# Cricetulus griseus I79_022666 (Antigen KI-67)

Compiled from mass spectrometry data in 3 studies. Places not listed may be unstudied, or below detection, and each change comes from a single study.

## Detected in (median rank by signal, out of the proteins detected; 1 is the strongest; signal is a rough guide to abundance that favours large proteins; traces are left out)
- CHO-K1GS cells	#390 of 4700 (1 study)
- CHO-K1 cells	#620 of 5000 (2 studies, 520 to 710)

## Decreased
- stationary phase (168 h) vs exponential growth phase (96 h), in non-antibody-producing CHO-K1GS cells grown in shake-flask culture: 2-fold (n=4)

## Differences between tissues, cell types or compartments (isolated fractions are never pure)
- small extracellular vesicles vs soluble host cell protein, late death phase, in Cricetulus griseus CHO-K1 cells: quantified only in HCP late death (n=2)